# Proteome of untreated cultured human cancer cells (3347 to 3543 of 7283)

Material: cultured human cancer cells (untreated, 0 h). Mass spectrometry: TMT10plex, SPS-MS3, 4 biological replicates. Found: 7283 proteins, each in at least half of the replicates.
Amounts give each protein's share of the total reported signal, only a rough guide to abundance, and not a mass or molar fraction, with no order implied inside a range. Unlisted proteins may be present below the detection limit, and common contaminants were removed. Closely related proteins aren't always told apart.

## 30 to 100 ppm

| Gene | Protein id | Protein |
| --- | --- | --- |
| AGPAT5 | Q9NUQ2 | 1-acyl-sn-glycerol-3-phosphate acyltransferase epsilon |
| AKR7A2 | O43488 | Aflatoxin B1 aldehyde reductase member 2 |
| ARID4A | P29374 | AT-rich interactive domain-containing protein 4A |
| ARNT | P27540 | Aryl hydrocarbon receptor nuclear translocator |
| ATXN10 | Q9UBB4 | Ataxin-10 |
| AXIN1 | O15169 | Axin-1 |
| BBX | Q8WY36 | HMG box transcription factor BBX |
| BIRC5 | O15392 | Baculoviral IAP repeat-containing protein 5 |
| BLOC1S3 | Q6QNY0 | Biogenesis of lysosome-related organelles complex 1 subunit 3 |
| BLOC1S4 | Q9NUP1 | Biogenesis of lysosome-related organelles complex 1 subunit 4 |
| BLTP3A | Q6BDS2 | Bridge-like lipid transfer protein family member 3A |
| BORCS6 | Q96GS4 | BLOC-1-related complex subunit 6 |
| BRIP1 | Q9BX63 | Fanconi anemia group J protein |
| BUD13 | Q9BRD0 | BUD13 homolog |
| CABIN1 | Q9Y6J0 | Calcineurin-binding protein cabin-1 |
| CBLL1 | Q75N03 | E3 ubiquitin-protein ligase Hakai |
| CDK8 | P49336 | Cyclin-dependent kinase 8 |
| CHTOP | Q9Y3Y2 | Chromatin target of PRMT1 protein |
| CIRBP | Q14011 | Cold-inducible RNA-binding protein |
| CLPP | Q16740 | ATP-dependent Clp protease proteolytic subunit, mitochondrial |
| CNOT10 | Q9H9A5 | CCR4-NOT transcription complex subunit 10 |
| CNOT11 | Q9UKZ1 | CCR4-NOT transcription complex subunit 11 |
| COASY | Q13057 | Bifunctional coenzyme A synthase |
| COL6A3 | P12111 | Collagen alpha-3(VI) chain |
| COQ9 | O75208 | Ubiquinone biosynthesis protein COQ9, mitochondrial |
| CPNE7 | Q9UBL6 | Copine-7 |
| CPSF3 | Q9UKF6 | Cleavage and polyadenylation specificity factor subunit 3 |
| CRLF3 | Q8IUI8 | Cytokine receptor-like factor 3 |
| CSNK1E | P49674 | Casein kinase I isoform epsilon |
| CSNK2B | P67870 | Casein kinase II subunit beta |
| CSPP1 | Q1MSJ5 | Centrosome and spindle pole-associated protein 1 |
| CTTNBP2NL | Q9P2B4 | CTTNBP2 N-terminal-like protein |
| CUEDC2 | Q9H467 | CUE domain-containing protein 2 |
| DCP1B | Q8IZD4 | mRNA-decapping enzyme 1B |
| DCTN4 | Q9UJW0 | Dynactin subunit 4 |
| DDHD1 | Q8NEL9 | Phospholipase DDHD1 |
| DDT/DDTL | P30046 | D-dopachrome decarboxylase |
| DHX57 | Q6P158 | Putative ATP-dependent RNA helicase DHX57 |
| DNAAF10 | Q96MX6 | Dynein axonemal assembly factor 10 |
| DNAJB12 | Q9NXW2 | DnaJ homolog subfamily B member 12 |
| DPCD | Q9BVM2 | Protein DPCD |
| DPY30 | Q9C005 | Protein dpy-30 homolog |
| DUS2 | Q9NX74 | tRNA-dihydrouridine(20) synthase [NAD(P)+]-like |
| EIF3K | Q9UBQ5 | Eukaryotic translation initiation factor 3 subunit K |
| EML3 | Q32P44 | Echinoderm microtubule-associated protein-like 3 |
| ERCC2 | P18074 | General transcription and DNA repair factor IIH helicase subunit XPD |
| ERCC4 | Q92889 | DNA repair endonuclease XPF |
| ERCC6L | Q2NKX8 | DNA excision repair protein ERCC-6-like |
| EXOC1 | Q9NV70 | Exocyst complex component 1 |
| EXTL2 | Q9UBQ6 | Exostosin-like 2 |
| FILIP1L | Q4L180 | Filamin A-interacting protein 1-like |
| FTL | P02792 | Ferritin light chain |
| GCLC | P48506 | Glutamate--cysteine ligase catalytic subunit |
| GCLM | P48507 | Glutamate--cysteine ligase regulatory subunit |
| GEMIN8 | Q9NWZ8 | Gem-associated protein 8 |
| GNAQ | P50148 | Guanine nucleotide-binding protein G(q) subunit alpha |
| GPSM2 | P81274 | G-protein-signaling modulator 2 |
| GPX8 | Q8TED1 | Probable glutathione peroxidase 8 |
| GULP1 | Q9UBP9 | PTB domain-containing engulfment adapter protein 1 |
| GYS1 | P13807 | Glycogen [starch] synthase, muscle |
| H7C0S8 | H7C0S8 | Argininosuccinate lyase |
| HDAC6 | Q9UBN7 | Protein deacetylase HDAC6 |
| HIC2 | Q96JB3 | Hypermethylated in cancer 2 protein |
| HIF1AN | Q9NWT6 | Hypoxia-inducible factor 1-alpha inhibitor |
| HMG20A | Q9NP66 | High mobility group protein 20A |
| HMGCL | P35914 | Hydroxymethylglutaryl-CoA lyase, mitochondrial |
| HMGN5 | P82970 | High mobility group nucleosome-binding domain-containing protein 5 |
| IFI35 | P80217 | Interferon-induced 35 kDa protein |
| IREB2 | P48200 | Iron-responsive element-binding protein 2 |
| IRF2BPL | Q9H1B7 | Probable E3 ubiquitin-protein ligase IRF2BPL |
| ISL2 | Q96A47 | Insulin gene enhancer protein ISL-2 |
| KAT2A | Q92830 | Histone acetyltransferase KAT2A |
| KEAP1 | Q14145 | Kelch-like ECH-associated protein 1 |
| KIAA0753 | Q2KHM9 | Protein moonraker |
| LAMTOR4 | Q0VGL1 | Ragulator complex protein LAMTOR4 |
| LANCL2 | Q9NS86 | LanC-like protein 2 |
| LIAT1 | Q6ZQX7 | Protein LIAT1 |
| LRRC20 | Q8TCA0 | Leucine-rich repeat-containing protein 20 |
| MAN2A1 | Q16706 | Alpha-mannosidase 2 |
| MAN2A2 | P49641 | Alpha-mannosidase 2x |
| MAP4K3 | Q8IVH8 | Mitogen-activated protein kinase kinase kinase kinase 3 |
| MECR | Q9BV79 | Enoyl-[acyl-carrier-protein] reductase, mitochondrial |
| MED22 | Q15528 | Mediator of RNA polymerase II transcription subunit 22 |
| MED29 | Q9NX70 | Mediator of RNA polymerase II transcription subunit 29 |
| MND1 | Q9BWT6 | Meiotic nuclear division protein 1 homolog |
| MPZL1 | O95297 | Myelin protein zero-like protein 1 |
| MRPL18 | Q9H0U6 | Large ribosomal subunit protein uL18m |
| MRPL21 | Q7Z2W9 | Large ribosomal subunit protein bL21m |
| MRPL40 | Q9NQ50 | Large ribosomal subunit protein mL40 |
| MRPL49 | Q13405 | Large ribosomal subunit protein mL49 |
| MRPS10 | P82664 | Small ribosomal subunit protein uS10m |
| MSRA | Q9UJ68 | Mitochondrial peptide methionine sulfoxide reductase |
| MTA3 | Q9BTC8 | Metastasis-associated protein MTA3 |
| MTERF3 | Q96E29 | Transcription termination factor 3, mitochondrial |
| MTHFS | P49914 | 5-formyltetrahydrofolate cyclo-ligase |
| MTUS1 | Q9ULD2 | Microtubule-associated tumor suppressor 1 |
| MYDGF | Q969H8 | Myeloid-derived growth factor |
| N4BP2 | Q86UW6 | NEDD4-binding protein 2 |
| NAA35 | Q5VZE5 | N-alpha-acetyltransferase 35, NatC auxiliary subunit |
| NBAS | A2RRP1 | NBAS subunit of NRZ tethering complex |
| NCAPG | Q9BPX3 | Condensin complex subunit 3 |
| NDUFB1 | O75438 | NADH dehydrogenase [ubiquinone] 1 beta subcomplex subunit 1 |
| NDUFB11 | Q9NX14 | NADH dehydrogenase [ubiquinone] 1 beta subcomplex subunit 11, mitochondrial |
| NEXN | Q0ZGT2 | Nexilin |
| NOC4L | Q9BVI4 | Nucleolar complex protein 4 homolog |
| NOL10 | Q9BSC4 | Nucleolar protein 10 |
| NSMCE4A | Q9NXX6 | Non-structural maintenance of chromosomes element 4 homolog A |
| NUB1 | Q9Y5A7 | NEDD8 ultimate buster 1 |
| NUBP2 | Q9Y5Y2 | Cytosolic Fe-S cluster assembly factor NUBP2 |
| OGFOD1 | Q8N543 | Prolyl 3-hydroxylase OGFOD1 |
| OSGEPL1 | Q9H4B0 | tRNA N6-adenosine threonylcarbamoyltransferase, mitochondrial |
| OSTF1 | Q92882 | Osteoclast-stimulating factor 1 |
| PAK4 | O96013 | Serine/threonine-protein kinase PAK 4 |
| PALM | O75781 | Paralemmin-1 |
| PCBD1 | P61457 | Pterin-4-alpha-carbinolamine dehydratase |
| PEX5 | P50542 | Peroxisomal targeting signal 1 receptor |
| PHACTR4 | Q8IZ21 | Phosphatase and actin regulator 4 |
| PI4K2A | Q9BTU6 | Phosphatidylinositol 4-kinase type 2-alpha |
| PJA2 | O43164 | E3 ubiquitin-protein ligase Praja-2 |
| POLK | Q9UBT6 | DNA polymerase kappa |
| POLR2H | P52434 | DNA-directed RNA polymerases I, II, and III subunit RPABC3 |
| POLR2I | P36954 | DNA-directed RNA polymerase II subunit RPB9 |
| POLR3C | Q9BUI4 | DNA-directed RNA polymerase III subunit RPC3 |
| POMP | Q9Y244 | Proteasome maturation protein |
| PPIE | Q9UNP9 | Peptidyl-prolyl cis-trans isomerase E |
| PPIL2 | Q13356 | RING-type E3 ubiquitin-protein ligase PPIL2 |
| PPP2R2A | P63151 | Serine/threonine-protein phosphatase 2A 55 kDa regulatory subunit B alpha isoform |
| PPP6R2 | O75170 | Serine/threonine-protein phosphatase 6 regulatory subunit 2 |
| PTRH2 | Q9Y3E5 | Peptidyl-tRNA hydrolase 2, mitochondrial |
| PUS3 | Q9BZE2 | tRNA pseudouridine(38/39) synthase |
| RAB5C | P51148 | Ras-related protein Rab-5C |
| RABGGTB | P53611 | Geranylgeranyl transferase type-2 subunit beta |
| RAD23A | P54725 | UV excision repair protein RAD23 homolog A |
| RALB | P11234 | Ras-related protein Ral-B |
| RANGRF | Q9HD47 | Ran guanine nucleotide release factor |
| RASGRP2 | Q7LDG7 | RAS guanyl-releasing protein 2 |
| RBM45 | Q8IUH3 | RNA-binding protein 45 |
| REL | Q04864 | Proto-oncogene c-Rel |
| RER1 | O15258 | Protein RER1 |
| RHOT1 | Q8IXI2 | Mitochondrial Rho GTPase 1 |
| RIDA | P52758 | 2-iminobutanoate/2-iminopropanoate deaminase |
| RPP25L | Q8N5L8 | Ribonuclease P protein subunit p25-like protein |
| RRAS | P10301 | Ras-related protein R-Ras |
| SASS6 | Q6UVJ0 | Spindle assembly abnormal protein 6 homolog |
| SEC62 | Q99442 | Translocation protein SEC62 |
| SEPTIN3 | Q9UH03 | Neuronal-specific septin-3 |
| SGPL1 | O95470 | Sphingosine-1-phosphate lyase 1 |
| SH3BP5L | Q7L8J4 | SH3 domain-binding protein 5-like |
| SIKE1 | Q9BRV8 | Suppressor of IKBKE 1 |
| SIRPA/SIRPB1 | P78324 | Tyrosine-protein phosphatase non-receptor type substrate 1 |
| SIX1 | Q15475 | Homeobox protein SIX1 |
| SLC25A4 | P12235 | ADP/ATP translocase 1 |
| SMAD2 | Q15796 | Mothers against decapentaplegic homolog 2 |
| SMG9 | Q9H0W8 | Nonsense-mediated mRNA decay factor SMG9 |
| SNAPC4 | Q5SXM2 | snRNA-activating protein complex subunit 4 |
| SNX18 | Q96RF0 | Sorting nexin-18 |
| SNX4 | O95219 | Sorting nexin-4 |
| SPRY2 | O43597 | Protein sprouty homolog 2 |
| SPTY2D1 | Q68D10 | Protein SPT2 homolog |
| SRCAP | Q6ZRS2 | Helicase SRCAP |
| STAM2 | O75886 | Signal transducing adapter molecule 2 |
| STAT3 | P40763 | Signal transducer and activator of transcription 3 |
| STRIP1 | Q5VSL9 | Striatin-interacting protein 1 |
| TAF6 | P49848 | Transcription initiation factor TFIID subunit 6 |
| TBL1XR1 | Q9BZK7 | F-box-like/WD repeat-containing protein TBL1XR1 |
| TFDP1 | Q14186 | Transcription factor Dp-1 |
| TIMM29 | Q9BSF4 | Mitochondrial import inner membrane translocase subunit Tim29 |
| TIMM9 | Q9Y5J7 | Mitochondrial import inner membrane translocase subunit Tim9 |
| TIMMDC1 | Q9NPL8 | Complex I assembly factor TIMMDC1, mitochondrial |
| TNRC6A | Q8NDV7 | Trinucleotide repeat-containing gene 6A protein |
| TPM1 | H0YNC7 |  |
| TRIM56 | Q9BRZ2 | E3 ubiquitin-protein ligase TRIM56 |
| TRMT112 | Q9UI30 | Multifunctional methyltransferase subunit TRM112-like protein |
| TSC22D1 | Q15714 | TSC22 domain family protein 1 |
| TSPAN6 | O43657 | Tetraspanin-6 |
| TTC3 | P53804 | E3 ubiquitin-protein ligase TTC3 |
| TTN | Q8WZ42 | Titin |
| UBP1 | Q9NZI7 | Upstream-binding protein 1 |
| UBR7 | Q8N806 | Putative E3 ubiquitin-protein ligase UBR7 |
| UCHL3 | P15374 | Ubiquitin carboxyl-terminal hydrolase isozyme L3 |
| UHRF2 | Q96PU4 | E3 ubiquitin-protein ligase UHRF2 |
| USF1 | P22415 | Upstream stimulatory factor 1 |
| USP24 | Q9UPU5 | Ubiquitin carboxyl-terminal hydrolase 24 |
| VCPIP1 | Q96JH7 | Deubiquitinating protein VCPIP1 |
| VPS16 | Q9H269 | Vacuolar protein sorting-associated protein 16 homolog |
| VTI1B | Q9UEU0 | Vesicle transport through interaction with t-SNAREs homolog 1B |
| WASF1 | Q92558 | Actin-binding protein WASF1 |
| WDFY3 | Q8IZQ1 | WD repeat and FYVE domain-containing protein 3 |
| WDR59 | Q6PJI9 | GATOR2 complex protein WDR59 |
| YJU2 | Q9BW85 | Splicing factor YJU2 |
| ZFYVE26 | Q68DK2 | Zinc finger FYVE domain-containing protein 26 |
| ZGPAT | Q8N5A5 | Zinc finger CCCH-type with G patch domain-containing protein |
| ZKSCAN8 | Q15776 | Zinc finger protein with KRAB and SCAN domains 8 |
| ZMPSTE24 | O75844 | CAAX prenyl protease 1 homolog |
| ZNF280C | Q8ND82 | Zinc finger protein 280C |
| ZNF532 | Q9HCE3 | Zinc finger protein 532 |
| ZNF773 | Q6PK81 | Zinc finger protein 773 |